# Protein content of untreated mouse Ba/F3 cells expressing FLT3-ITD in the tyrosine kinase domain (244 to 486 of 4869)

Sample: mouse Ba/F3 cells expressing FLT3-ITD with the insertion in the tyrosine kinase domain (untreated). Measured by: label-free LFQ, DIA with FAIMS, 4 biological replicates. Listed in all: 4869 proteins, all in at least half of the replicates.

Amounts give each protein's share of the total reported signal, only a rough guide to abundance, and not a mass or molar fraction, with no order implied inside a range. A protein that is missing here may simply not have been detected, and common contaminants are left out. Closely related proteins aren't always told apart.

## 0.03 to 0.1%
{"Symbol": "Aars1", "Description": "Alanine--tRNA ligase, cytoplasmic"}
{"Symbol": "Abce1", "Description": "ATP-binding cassette sub-family E member 1"}
{"Symbol": "Abcf2", "Description": "ATP-binding cassette sub-family F member 2"}
{"Symbol": "Acaca", "Description": "Acetyl-CoA carboxylase 1"}
{"Symbol": "Actn1", "Description": "Alpha-actinin-1"}
{"Symbol": "Actr2", "Description": "Actin-related protein 2"}
{"Symbol": "Adh5", "Description": "Alcohol dehydrogenase class-3"}
{"Symbol": "Adsl", "Description": "Adenylosuccinate lyase"}
{"Symbol": "Ahsa1", "Description": "Activator of 90 kDa heat shock protein ATPase homolog 1"}
{"Symbol": "Aifm1", "Description": "Apoptosis-inducing factor 1, mitochondrial"}
{"Symbol": "Aimp1", "Description": "Aminoacyl tRNA synthase complex-interacting multifunctional protein 1"}
{"Symbol": "Ak2", "Description": "Adenylate kinase 2, mitochondrial"}
{"Symbol": "Akr1b1", "Description": "Aldo-keto reductase family 1 member B1"}
{"Symbol": "Aldh2", "Description": "Aldehyde dehydrogenase, mitochondrial"}
{"Symbol": "Alyref", "Description": "THO complex subunit 4"}
{"Symbol": "Anp32a", "Description": "Acidic leucine-rich nuclear phosphoprotein 32 family member A"}
{"Symbol": "Anxa1", "Description": "Annexin A1"}
{"Symbol": "Anxa5", "Description": "Annexin A5"}
{"Symbol": "Apex1", "Description": "DNA repair nuclease/redox regulator APEX1"}
{"Symbol": "Arf1/Arf3", "Description": "ADP-ribosylation factor 1"}
{"Symbol": "Arhgdia", "Description": "Rho GDP-dissociation inhibitor 1"}
{"Symbol": "Arpc1b", "Description": "Actin-related protein 2/3 complex subunit 1B"}
{"Symbol": "Arpc4", "Description": "Actin-related protein 2/3 complex subunit 4"}
{"Symbol": "Asns", "Description": "Asparagine synthetase [glutamine-hydrolyzing]"}
{"Symbol": "Atl3", "Description": "Atlastin-3"}
{"Symbol": "Atp1a1", "Description": "Sodium/potassium-transporting ATPase subunit alpha-1"}
{"Symbol": "Blmh", "Description": "Bleomycin hydrolase"}
{"Symbol": "Bub3", "Description": "Mitotic checkpoint protein BUB3"}
{"Symbol": "Cacybp", "Description": "Calcyclin-binding protein"}
{"Symbol": "Capza1", "Description": "F-actin-capping protein subunit alpha-1"}
{"Symbol": "Capza2", "Description": "F-actin-capping protein subunit alpha-2"}
{"Symbol": "Capzb", "Description": "F-actin-capping protein subunit beta"}
{"Symbol": "Ccar1", "Description": "Cell division cycle and apoptosis regulator protein 1"}
{"Symbol": "Clic1", "Description": "Chloride intracellular channel protein 1"}
{"Symbol": "Copa", "Description": "Coatomer subunit alpha"}
{"Symbol": "Copb1", "Description": "Coatomer subunit beta"}
{"Symbol": "Copb2", "Description": "Coatomer subunit beta'"}
{"Symbol": "Cox4i1", "Description": "Cytochrome c oxidase subunit 4 isoform 1, mitochondrial"}
{"Symbol": "Cox6a1", "Description": "Cytochrome c oxidase subunit 6A1, mitochondrial"}
{"Symbol": "Csde1", "Description": "Cold shock domain-containing protein E1"}
{"Symbol": "Csnk2a1", "Description": "Casein kinase II subunit alpha"}
{"Symbol": "Cstdc4", "Description": "Cystatin domain containing 4"}
{"Symbol": "Cyrib", "Description": "CYFIP-related Rac1 interactor B"}
{"Symbol": "Ddb1", "Description": "DNA damage-binding protein 1"}
{"Symbol": "Ddx1", "Description": "ATP-dependent RNA helicase DDX1"}
{"Symbol": "Ddx17", "Description": "Probable ATP-dependent RNA helicase DDX17"}
{"Symbol": "Diaph1", "Description": "Protein diaphanous homolog 1"}
{"Symbol": "Dkc1", "Description": "H/ACA ribonucleoprotein complex subunit DKC1"}
{"Symbol": "Dnaja1", "Description": "DnaJ homolog subfamily A member 1"}
{"Symbol": "Dnmt1", "Description": "DNA (cytosine-5)-methyltransferase 1"}
{"Symbol": "Dock2", "Description": "Dedicator of cytokinesis protein 2"}
{"Symbol": "Dock8", "Description": "Dedicator of cytokinesis protein 8"}
{"Symbol": "Dut", "Description": "Deoxyuridine 5'-triphosphate nucleotidohydrolase"}
{"Symbol": "Ecpas", "Description": "Proteasome adapter and scaffold protein ECM29"}
{"Symbol": "Eftud2", "Description": "116 kDa U5 small nuclear ribonucleoprotein component"}
{"Symbol": "Eif2s1", "Description": "Eukaryotic translation initiation factor 2 subunit 1"}
{"Symbol": "Eif2s3x/Eif2s3y", "Description": "Eukaryotic translation initiation factor 2 subunit 3, X-linked"}
{"Symbol": "Eif3b", "Description": "Eukaryotic translation initiation factor 3 subunit B"}
{"Symbol": "Eif3e", "Description": "Eukaryotic translation initiation factor 3 subunit E"}
{"Symbol": "Eif3f", "Description": "Eukaryotic translation initiation factor 3 subunit F"}
{"Symbol": "Eif3h", "Description": "Eukaryotic translation initiation factor 3 subunit H"}
{"Symbol": "Eif3i", "Description": "Eukaryotic translation initiation factor 3 subunit I"}
{"Symbol": "Eif5b", "Description": "Eukaryotic translation initiation factor 5B"}
{"Symbol": "Ero1a", "Description": "ERO1-like protein alpha"}
{"Symbol": "Etfa", "Description": "Electron transfer flavoprotein subunit alpha, mitochondrial"}
{"Symbol": "Etfb", "Description": "Electron transfer flavoprotein subunit beta"}
{"Symbol": "Ewsr1", "Description": "RNA-binding protein EWS"}
{"Symbol": "Fabp5", "Description": "Fatty acid-binding protein 5"}
{"Symbol": "Farsa", "Description": "Phenylalanine--tRNA ligase alpha subunit"}
{"Symbol": "Farsb", "Description": "Phenylalanine--tRNA ligase beta subunit"}
{"Symbol": "Fermt3", "Description": "Fermitin family homolog 3"}
{"Symbol": "Fh", "Description": "Fumarate hydratase, mitochondrial"}
{"Symbol": "Fubp1", "Description": "Far upstream element-binding protein 1"}
{"Symbol": "G6pdx", "Description": "Glucose-6-phosphate 1-dehydrogenase X"}
{"Symbol": "Galk1", "Description": "Galactokinase"}
{"Symbol": "Gars1", "Description": "Glycine--tRNA ligase"}
{"Symbol": "Gcn1", "Description": "Stalled ribosome sensor GCN1"}
{"Symbol": "Glo1", "Description": "Lactoylglutathione lyase"}
{"Symbol": "Glod4", "Description": "Glyoxalase domain-containing protein 4"}
{"Symbol": "Glrx3", "Description": "Glutaredoxin-3"}
{"Symbol": "Glud1", "Description": "Glutamate dehydrogenase 1, mitochondrial"}
{"Symbol": "Gmps", "Description": "GMP synthase [glutamine-hydrolyzing]"}
{"Symbol": "Gnai2", "Description": "Guanine nucleotide-binding protein G(i) subunit alpha-2"}
{"Symbol": "Got1", "Description": "Aspartate aminotransferase, cytoplasmic"}
{"Symbol": "Got2", "Description": "Aspartate aminotransferase, mitochondrial"}
{"Symbol": "Gsn", "Description": "Gelsolin"}
{"Symbol": "Gspt1", "Description": "Eukaryotic peptide chain release factor GTP-binding subunit ERF3A"}
{"Symbol": "Gstp1/Gstp2", "Description": "Glutathione S-transferase P 1"}
{"Symbol": "H2az2/H2az1", "Description": "Histone H2A.V"}
{"Symbol": "Hadha", "Description": "Trifunctional enzyme subunit alpha, mitochondrial"}
{"Symbol": "Hadhb", "Description": "Trifunctional enzyme subunit beta, mitochondrial"}
{"Symbol": "Hars1", "Description": "Histidine--tRNA ligase, cytoplasmic"}
{"Symbol": "Hdlbp", "Description": "Vigilin"}
{"Symbol": "Heatr1", "Description": "HEAT repeat-containing protein 1"}
{"Symbol": "Hint1", "Description": "Adenosine 5'-monophosphoramidase HINT1"}
{"Symbol": "Hk1", "Description": "Hexokinase-1"}
{"Symbol": "Hmgb1", "Description": "High mobility group protein B1"}
{"Symbol": "Hnrnpab", "Description": "Heterogeneous nuclear ribonucleoprotein A/B"}
{"Symbol": "Hnrnpc", "Description": "Heterogeneous nuclear ribonucleoproteins C1/C2"}
{"Symbol": "Hprt1", "Description": "Hypoxanthine-guanine phosphoribosyltransferase"}
{"Symbol": "Hsph1", "Description": "Heat shock protein 105 kDa"}
{"Symbol": "Hyou1", "Description": "Hypoxia up-regulated protein 1"}
{"Symbol": "Idh2", "Description": "Isocitrate dehydrogenase [NADP], mitochondrial"}
{"Symbol": "Ilf3", "Description": "Interleukin enhancer-binding factor 3"}
{"Symbol": "Immt", "Description": "MICOS complex subunit Mic60"}
{"Symbol": "Ipo7", "Description": "Importin-7"}
{"Symbol": "Khsrp", "Description": "Far upstream element-binding protein 2"}
{"Symbol": "Lman1", "Description": "Protein ERGIC-53"}
{"Symbol": "Lman2", "Description": "Vesicular integral-membrane protein VIP36"}
{"Symbol": "Lmnb1", "Description": "Lamin-B1"}
{"Symbol": "Lonp1", "Description": "Lon protease homolog, mitochondrial"}
{"Symbol": "Lrpprc", "Description": "Leucine-rich PPR motif-containing protein, mitochondrial"}
{"Symbol": "Lrrc59", "Description": "Leucine-rich repeat-containing protein 59"}
{"Symbol": "Lyar", "Description": "Cell growth-regulating nucleolar protein"}
{"Symbol": "Mapk1", "Description": "Mitogen-activated protein kinase 1"}
{"Symbol": "Mars1", "Description": "Methionine--tRNA ligase, cytoplasmic"}
{"Symbol": "Mat2a", "Description": "S-adenosylmethionine synthase isoform type-2"}
{"Symbol": "Matr3", "Description": "Matrin-3"}
{"Symbol": "Mcm2", "Description": "DNA replication licensing factor MCM2"}
{"Symbol": "Mcm3", "Description": "DNA replication licensing factor MCM3"}
{"Symbol": "Mcm4", "Description": "DNA replication licensing factor MCM4"}
{"Symbol": "Mcm5", "Description": "DNA replication licensing factor MCM5"}
{"Symbol": "Mcm7", "Description": "DNA replication licensing factor MCM7"}
{"Symbol": "Mdh1", "Description": "Malate dehydrogenase, cytoplasmic"}
{"Symbol": "Me2", "Description": "NAD-dependent malic enzyme, mitochondrial"}
{"Symbol": "Mki67", "Description": "Proliferation marker protein Ki-67"}
{"Symbol": "Mogs", "Description": "Mannosyl-oligosaccharide glucosidase"}
{"Symbol": "Mthfd1", "Description": "C-1-tetrahydrofolate synthase, cytoplasmic"}
{"Symbol": "Mtpn", "Description": "Myotrophin"}
{"Symbol": "Myl12a", "Description": "Myosin, light chain 12A, regulatory, non-sarcomeric"}
{"Symbol": "Naa15", "Description": "N-alpha-acetyltransferase 15, NatA auxiliary subunit"}
{"Symbol": "Naca", "Description": "Nascent polypeptide-associated complex subunit alpha, muscle-specific form"}
{"Symbol": "Nasp", "Description": "Nuclear autoantigenic sperm protein"}
{"Symbol": "Ncapd2", "Description": "Condensin complex subunit 1"}
{"Symbol": "Nedd4", "Description": "E3 ubiquitin-protein ligase NEDD4"}
{"Symbol": "Nop56", "Description": "Nucleolar protein 56"}
{"Symbol": "Nop58", "Description": "Nucleolar protein 58"}
{"Symbol": "Nsf", "Description": "Vesicle-fusing ATPase"}
{"Symbol": "Nsun2", "Description": "RNA cytosine C(5)-methyltransferase NSUN2"}
{"Symbol": "Nudt5", "Description": "ADP-sugar pyrophosphatase"}
{"Symbol": "Nutf2", "Description": "Nuclear transport factor 2"}
{"Symbol": "Oat", "Description": "Ornithine aminotransferase, mitochondrial"}
{"Symbol": "Ogdh", "Description": "2-oxoglutarate dehydrogenase complex component E1"}
{"Symbol": "Ola1", "Description": "Obg-like ATPase 1"}
{"Symbol": "Ostf1", "Description": "Osteoclast-stimulating factor 1"}
{"Symbol": "Paics", "Description": "Bifunctional phosphoribosylaminoimidazole carboxylase/phosphoribosylaminoimidazole succinocarboxamide synthetase"}
{"Symbol": "Park7", "Description": "Parkinson disease protein 7 homolog"}
{"Symbol": "Pdcd11", "Description": "Protein RRP5 homolog"}
{"Symbol": "Pdcd6ip", "Description": "Programmed cell death 6-interacting protein"}
{"Symbol": "Pdia4", "Description": "Protein disulfide-isomerase A4"}
{"Symbol": "Pds5a", "Description": "Sister chromatid cohesion protein PDS5 homolog A"}
{"Symbol": "Pfas", "Description": "Phosphoribosylformylglycinamidine synthase"}
{"Symbol": "Pgls", "Description": "6-phosphogluconolactonase"}
{"Symbol": "Phb2", "Description": "Prohibitin-2"}
{"Symbol": "Pola2", "Description": "DNA polymerase alpha subunit B"}
{"Symbol": "Ppa1", "Description": "Inorganic pyrophosphatase"}
{"Symbol": "Ppid", "Description": "Peptidyl-prolyl cis-trans isomerase D"}
{"Symbol": "Ppp1ca", "Description": "Serine/threonine-protein phosphatase PP1-alpha catalytic subunit"}
{"Symbol": "Prdx3", "Description": "Thioredoxin-dependent peroxide reductase, mitochondrial"}
{"Symbol": "Prep", "Description": "Prolyl endopeptidase"}
{"Symbol": "Psma1", "Description": "Proteasome subunit alpha type-1"}
{"Symbol": "Psma7", "Description": "Proteasome subunit alpha type-7"}
{"Symbol": "Psmc1", "Description": "26S proteasome regulatory subunit 4"}
{"Symbol": "Psmc2", "Description": "26S proteasome regulatory subunit 7"}
{"Symbol": "Psmc3", "Description": "26S proteasome regulatory subunit 6A"}
{"Symbol": "Psmc4", "Description": "26S proteasome regulatory subunit 6B"}
{"Symbol": "Psmc6", "Description": "26S proteasome regulatory subunit 10B"}
{"Symbol": "Psmd1", "Description": "26S proteasome non-ATPase regulatory subunit 1"}
{"Symbol": "Psmd11", "Description": "26S proteasome non-ATPase regulatory subunit 11"}
{"Symbol": "Psmd7", "Description": "26S proteasome non-ATPase regulatory subunit 7"}
{"Symbol": "Psme1", "Description": "Proteasome activator complex subunit 1"}
{"Symbol": "Ptprc", "Description": "Receptor-type tyrosine-protein phosphatase C"}
{"Symbol": "Rac2", "Description": "Ras-related C3 botulinum toxin substrate 2"}
{"Symbol": "Ranbp1", "Description": "Ran-specific GTPase-activating protein"}
{"Symbol": "Ranbp2", "Description": "E3 SUMO-protein ligase RanBP2"}
{"Symbol": "Rars1", "Description": "Arginine--tRNA ligase, cytoplasmic"}
{"Symbol": "Rcc1", "Description": "Regulator of chromosome condensation"}
{"Symbol": "Rcc2", "Description": "Protein RCC2"}
{"Symbol": "Rpl11", "Description": "Large ribosomal subunit protein uL5"}
{"Symbol": "Rpl12", "Description": "Large ribosomal subunit protein uL11"}
{"Symbol": "Rpl13a", "Description": "Large ribosomal subunit protein uL13"}
{"Symbol": "Rpl18", "Description": "Large ribosomal subunit protein eL18"}
{"Symbol": "Rpl21", "Description": "Large ribosomal subunit protein eL21"}
{"Symbol": "Rpl22", "Description": "Large ribosomal subunit protein eL22"}
{"Symbol": "Rpl22l1", "Description": "Ribosomal protein eL22-like 1"}
{"Symbol": "Rpl23", "Description": "Large ribosomal subunit protein uL14"}
{"Symbol": "Rpl27a", "Description": "Large ribosomal subunit protein uL15"}
{"Symbol": "Rpl28", "Description": "Large ribosomal subunit protein eL28"}
{"Symbol": "Rpl31", "Description": "Large ribosomal subunit protein eL31"}
{"Symbol": "Rpl34", "Description": "Large ribosomal subunit protein eL34"}
{"Symbol": "Rpl35a", "Description": "Large ribosomal subunit protein eL33"}
{"Symbol": "Rpl36", "Description": "Large ribosomal subunit protein eL36"}
{"Symbol": "Rplp2", "Description": "Large ribosomal subunit protein P2"}
{"Symbol": "Rpn2", "Description": "Dolichyl-diphosphooligosaccharide--protein glycosyltransferase subunit 2"}
{"Symbol": "Rps13", "Description": "Small ribosomal subunit protein uS15"}
{"Symbol": "Rps14", "Description": "Small ribosomal subunit protein uS11"}
{"Symbol": "Rps15", "Description": "Small ribosomal subunit protein uS19"}
{"Symbol": "Rps27a/Uba52/Ubb/…", "Description": "Ubiquitin-ribosomal protein eS31 fusion protein"}
{"Symbol": "Rps28", "Description": "Small ribosomal subunit protein eS28"}
{"Symbol": "Rps6", "Description": "Small ribosomal subunit protein eS6"}
{"Symbol": "Rps8", "Description": "Small ribosomal subunit protein eS8"}
{"Symbol": "Rtcb", "Description": "RNA-splicing ligase RtcB homolog"}
{"Symbol": "Ruvbl2", "Description": "RuvB-like 2"}
{"Symbol": "Sars1", "Description": "Serine--tRNA ligase, cytoplasmic"}
{"Symbol": "Sdha", "Description": "Succinate dehydrogenase [ubiquinone] flavoprotein subunit, mitochondrial"}
{"Symbol": "Septin7", "Description": "Septin-7"}
{"Symbol": "Sf3a1", "Description": "Splicing factor 3A subunit 1"}
{"Symbol": "Sf3b2", "Description": "Splicing factor 3B subunit 2"}
{"Symbol": "Slc25a3", "Description": "Solute carrier family 25 member 3"}
{"Symbol": "Slc2a3", "Description": "Solute carrier family 2, facilitated glucose transporter member 3"}
{"Symbol": "Slc3a2", "Description": "Amino acid transporter heavy chain SLC3A2"}
{"Symbol": "Smarca5", "Description": "SWI/SNF-related matrix-associated actin-dependent regulator of chromatin subfamily A member 5"}
{"Symbol": "Smarcc1", "Description": "SWI/SNF complex subunit SMARCC1"}
{"Symbol": "Smc1a", "Description": "Structural maintenance of chromosomes protein 1A"}
{"Symbol": "Smc3", "Description": "Structural maintenance of chromosomes protein 3"}
{"Symbol": "Snrnp40", "Description": "U5 small nuclear ribonucleoprotein 40 kDa protein"}
{"Symbol": "Srm", "Description": "Spermidine synthase"}
{"Symbol": "Srp68", "Description": "Signal recognition particle subunit SRP68"}
{"Symbol": "Srsf1", "Description": "Serine/arginine-rich splicing factor 1"}
{"Symbol": "Srsf3", "Description": "Serine/arginine-rich splicing factor 3"}
{"Symbol": "Srsf7", "Description": "Serine/arginine-rich splicing factor 7"}
{"Symbol": "Ssb", "Description": "Lupus La protein homolog"}
{"Symbol": "St13", "Description": "Hsc70-interacting protein"}
{"Symbol": "Strap", "Description": "Serine-threonine kinase receptor-associated protein"}
{"Symbol": "Tnpo1", "Description": "Transportin-1"}
{"Symbol": "Top1", "Description": "DNA topoisomerase 1"}
{"Symbol": "Top2a", "Description": "DNA topoisomerase 2-alpha"}
{"Symbol": "Top2b", "Description": "DNA topoisomerase 2-beta"}
{"Symbol": "Tpp2", "Description": "Tripeptidyl-peptidase 2"}
{"Symbol": "Trap1", "Description": "Heat shock protein 75 kDa, mitochondrial"}
{"Symbol": "Trim28", "Description": "Transcription intermediary factor 1-beta"}
{"Symbol": "Tsn", "Description": "Translin"}
{"Symbol": "Tufm", "Description": "Elongation factor Tu, mitochondrial"}
{"Symbol": "Uba2", "Description": "SUMO-activating enzyme subunit 2"}
{"Symbol": "Ube2i", "Description": "SUMO-conjugating enzyme UBC9"}
{"Symbol": "Ube2n", "Description": "Ubiquitin-conjugating enzyme E2 N"}
{"Symbol": "Uggt1", "Description": "UDP-glucose:glycoprotein glucosyltransferase 1"}
{"Symbol": "Umps", "Description": "Uridine 5'-monophosphate synthase"}
{"Symbol": "Upf1", "Description": "Regulator of nonsense transcripts 1"}
{"Symbol": "Uqcrc1", "Description": "Cytochrome b-c1 complex subunit 1, mitochondrial"}
{"Symbol": "Vcl", "Description": "Vinculin"}
{"Symbol": "Vps35", "Description": "Vacuolar protein sorting-associated protein 35"}
{"Symbol": "Xpo1", "Description": "Exportin-1"}